Title: Mus musculus Ap1s2 – AP-1 complex subunit sigma-2 [Q9DB50]

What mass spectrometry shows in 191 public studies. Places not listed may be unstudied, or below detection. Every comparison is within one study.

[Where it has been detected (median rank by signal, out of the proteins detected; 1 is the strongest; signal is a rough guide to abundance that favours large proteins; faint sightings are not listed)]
nucleus pulposus	no. 770 of 4300 (1 study)
peritoneal macrophages	no. 1000 of 6800 (1 study)
midbrain	no. 1100 of 5100 (1 study)
kidney glomerulus	no. 1500 of 8800 (1 study)
pancreatic islets	no. 1600 of 7200 (4 studies, 1200 to 3400)
blood myeloid cells	no. 1600 of 6000 (1 study)
bone marrow-derived macrophages	no. 1600 of 5600 (6 studies, 1300 to 3000)
colon (Mus musculus with Citrobacter rodentium)	no. 1500 of 4700 (1 study)
sciatic nerve	no. 2000 of 7000 (3 studies, 1900 to 2400)
Hoxb8-derived macrophages	no. 1700 of 5100 (2 studies, 1500 to 1900)
spinal cord macrophages	no. 2200 of 8400 (1 study)
alveolar macrophages	no. 1600 of 4000 (1 study)
microglia	no. 1900 of 6100 (8 studies, middle half 1500 to 2100)
cultured microglia	no. 2100 of 7000 (1 study)
dorsal root ganglion	no. 2500 of 8800 (2 studies, 1600 to 3400)
MIN6 cells	no. 2500 of 8300 (1 study)
lung neutrophils	no. 1800 of 4200 (1 study)
spinal cord	no. 2100 of 5300 (2 studies, 1900 to 2300)
brainstem	no. 2000 of 5000 (2 studies, 1800 to 2300)
hypothalamus	no. 2500 of 7100 (3 studies, 1600 to 2600)
tendon	no. 1800 of 3600 (1 study)
forebrain excitatory neurons	no. 2000 of 4700 (1 study)
ventral tegmental area	no. 1700 of 3200 (1 study)
peritoneal exudate cells	no. 2100 of 4700 (1 study)
splenic red pulp macrophages	no. 2500 of 6400 (1 study)
muscle-tendon junction	no. 1900 of 3400 (1 study)
heart	no. 2600 of 5900 (3 studies, 1700 to 2900)
cortical neurons	no. 2600 of 5800 (4 studies, 2300 to 3300)
retina	no. 2600 of 5900 (6 studies, 2200 to 4000)
cerebellum	no. 2800 of 6600 (5 studies, 1200 to 3900)
testis	no. 3200 of 8400 (3 studies, 2200 to 3900)
calvaria	no. 2300 of 4600 (1 study)
neural retina	no. 2800 of 6200 (2 studies, 2400 to 3200)
forearm bone	no. 2800 of 6400 (1 study)
striatum	no. 2700 of 5700 (5 studies, 1600 to 4200)
cortical cultures	no. 2400 of 4200 (1 study)
cortical cultures (Mus musculus with Human alphaherpesvirus 1)	no. 2400 of 4100 (1 study)
glomerulus	no. 2900 of 6200 (2 studies, 2200 to 3700)
bone marrow neutrophils	no. 2400 of 4000 (3 studies, 2100 to 2900)
nucleus accumbens	no. 2800 of 5400 (1 study)
pelvis	no. 3000 of 6100 (1 study)
hippocampal neurons	no. 3300 of 7300 (2 studies, 2000 to 4500)
CD8 T cells	no. 3200 of 7000 (4 studies, 2000 to 4400)
glomerular endothelial cells	no. 2400 of 4000 (1 study)
hippocampus	no. 3200 of 6700 (11 studies, middle half 2900 to 4000)
embryonic stem cells	no. 2900 of 5600 (5 studies, 2600 to 4700)
lung tumor	no. 2900 of 5500 (1 study)
subcutaneous white adipose tissue	no. 3200 of 6900 (2 studies, 2700 to 3800)
cerebral cortex	no. 3300 of 6900 (4 studies, 2400 to 4400)
tenocytes	no. 3100 of 6200 (1 study)
γδT17 cells	no. 3100 of 6100 (1 study)
Neuro-2a cells	no. 3400 of 6900 (3 studies, 1000 to 3900)
brain endothelial cells	no. 3000 of 5500 (3 studies, 2500 to 3300)
peritoneal mast cells	no. 2800 of 4700 (1 study)
femur	no. 3300 of 6200 (1 study)
glomeruli	no. 4100 of 9700 (1 study)
dentate gyrus granule cell layer	no. 2600 of 3700 (1 study)
preosteoclasts	no. 3100 of 5600 (1 study)
thoracic aorta	no. 3800 of 7900 (1 study)
Hoxb8-derived neutrophils	no. 2600 of 3900 (1 study)
brain	no. 3400 of 6400 (18 studies, middle half 3000 to 4000)
spleen	no. 3900 of 8200 (4 studies, 2400 to 5600)
GT1-7 cells	no. 2800 of 4200 (1 study)
lung	no. 3900 of 7900 (5 studies, 2700 to 5100)
soleus muscle	no. 3100 of 5000 (2 studies)
muscle stem cells	no. 3400 of 5900 (2 studies, 2400 to 4300)
paw skin	no. 3800 of 6900 (2 studies, 3500 to 4100)
gonadal white adipocytes	no. 4000 of 7600 (1 study)
round spermatids	no. 3600 of 6100 (2 studies, 3500 to 3700)
bone marrow	no. 4000 of 7600 (2 studies, 3100 to 5000)
hematopoietic progenitor cells	no. 3800 of 6600 (1 study)
primary neurons	no. 4400 of 9200 (1 study)
CD4+ T cells	no. 4000 of 7400 (3 studies, 2200 to 5100)
cardiomyocytes	no. 3600 of 5800 (2 studies, 3300 to 3800)
thalamus	no. 4500 of 8800 (1 study)
thymus	no. 4300 of 7900 (2 studies, 4100 to 4500)
B16 cells	no. 3700 of 5600 (1 study)
visceral adipose tissue	no. 4700 of 8700 (1 study)
colon	no. 4800 of 8800 (3 studies, 4700 to 5700)
bEnd.3 cells	no. 3800 of 5600 (1 study)
cancer-associated fibroblasts	no. 3800 of 5500 (1 study)
subcutaneous adipose tissue	no. 4800 of 8700 (1 study)
liver sinusoidal endothelial cells	no. 4200 of 6500 (1 study)
kidney	no. 4200 of 6400 (2 studies, 3900 to 4500)
T cells	no. 4100 of 6100 (1 study)
ovary	no. 4800 of 7900 (1 study)
embryonic fibroblasts	no. 5000 of 8200 (5 studies, 2800 to 5600)
cortex	no. 4500 of 6700 (1 study)
spermatocytes	no. 4600 of 7000 (1 study)
brown adipose tissue	no. 5000 of 7900 (1 study)
hippocampal graft (Homo sapiens with Mus musculus)	no. 5000 of 7600 (1 study)
liver	no. 5000 of 7400 (7 studies, 2600 to 5800)
spinal cord stem cell cultures	no. 5100 of 7700 (1 study)

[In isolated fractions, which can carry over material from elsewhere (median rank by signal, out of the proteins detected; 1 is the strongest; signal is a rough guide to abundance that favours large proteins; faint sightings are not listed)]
brain microvessels, microvascular fragments	no. 890 of 9100 (1 study)
bone marrow neutrophils, neutrophil extracellular traps	no. 830 of 4600 (1 study)
bone marrow neutrophils, neutrophil extracellular traps (Mus musculus with SFTS virus)	no. 1100 of 4200 (1 study)
bone marrow, membranes	no. 2100 of 8500 (1 study)
bone marrow, cytoplasm	no. 1900 of 7300 (1 study)

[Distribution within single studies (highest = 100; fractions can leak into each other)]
8-cell embryo 100, blastocyst 47
cultured microglia 100, microglia 18
brain 100, spleen 82, bone marrow 77, subcutaneous white adipose tissue 64, down to gonadal adipose tissue 40
dorsal spinal cord 100, dorsal root ganglion 68, sciatic nerve 40, paw skin 16
tectum 100, olfactory bulb 86, cerebellum 75, striatum 71, down to hippocampus 47

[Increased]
MYCi361 vs untreated, both activated, in primary B cells from mouse lymph nodes: 1.9× (n=3)
day 4 neutrophils vs day 0 progenitors, control cells, in neutrophils differentiated from mouse Hoxb8 cells for 4 days vs mouse Hoxb8 cell-derived progenitors, before differentiation: quantified only in d4 control (n=3)
CDAHFD vs regular chow, in liver of mice: 1.6× (n=6)
hepatocyte Tsc1 knockout with RagA GTP vs wild type, in livers of adult female mice after 24 h fasting: 2.7× (n=4)
hepatocyte-specific Atg7 knockout vs control, in cytoplasmic fraction of livers from 3-month-old C57BL/6 mice: 4.9×
high-fat diet vs normal chow diet, in liver of mice: 2.3× (n=8)
Ndufs4 knockout vs non-targeting control, in allograft tumors of mouse melanoma cells grown in C57BL/6 mice: 1.7× (n=4)
tirapazamine-resistant subline (kept in 5 µM tirapazamine) vs parental line, in mouse MH22a hepatoma cells: 1.5× (n=3)
cerulein-induced acute pancreatitis vs sham, in pancreas of mice: 1.7× (n=6)
zygotene vs leptotene spermatocytes, in sorted male germ cells from mouse testis: 3.2× (n=3)

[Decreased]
Myc knockout vs control, in splenic follicular B cells from mice, sorted and activated in culture with anti-IgM and IL-4 for 24 h: 1.7× (n=3)
activated vs naive, in primary B cells from mouse lymph nodes: 2.5× (n=3)
LPS and IL-4 (24 h) vs naive, in CD19+ B cells sorted from lymph nodes of adult C57BL/6 mice: 2.6× (n=3)
anti-CD40 (40 h) vs naive, in B cells purified from lymph nodes of adult C57BL/6 mice: 2.8× (n=3)
anti-CD40 + IL-4 (40 h) vs naive, in B cells purified from lymph nodes of adult C57BL/6 mice: 5× (n=3)
anti-IgM (40 h) vs naive, in B cells purified from lymph nodes of adult C57BL/6 mice: 3.2× (n=3)
anti-IgM + anti-CD40 (40 h) vs naive, in B cells purified from lymph nodes of adult C57BL/6 mice: 5× (n=3); this study has 2 more such comparisons
CD3/CD28 stimulation for 48 h vs not stimulated, Foxk1 knockout, in CD8+ T cells from wild-type mice: 2.1× (n=4)
postnatal day 5 vs day 2, in oocytes isolated from mouse ovaries: quantified only in P2 (n=6)

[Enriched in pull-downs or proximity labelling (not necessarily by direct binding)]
astrocyte TurboID endfoot pull-down vs tdTomato control pull-down, both LPS-injected, in streptavidin pull-downs of biotinylated proteins from isolated cortical blood vessels of adult mice with astrocyte-specific AAV expression: quantified only in TurboID LPS (n=3)

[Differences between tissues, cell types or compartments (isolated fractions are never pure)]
brain capillary fraction vs whole brain lysate, in Mus musculus: 2.5× lower (n=4)
mesangial cells vs endothelial cells, in Mus musculus: 1.6× lower (n=5)
pDC vs cDC2, in Mus musculus: 1.6× lower (n=4)